Title: PLXNA2 (Plexin A2) in Sus scrofa

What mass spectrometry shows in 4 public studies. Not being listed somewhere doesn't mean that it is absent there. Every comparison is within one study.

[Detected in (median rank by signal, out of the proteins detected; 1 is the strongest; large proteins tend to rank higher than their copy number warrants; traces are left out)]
- anterior pituitary cells | no. 2000 of 6400 (1 study)
- pancreas | no. 2800 of 6500 (2 studies, 2000 to 3600)
- cerebral cortex | no. 2500 of 4600 (1 study)
- caudate nucleus | no. 3000 of 5100 (1 study)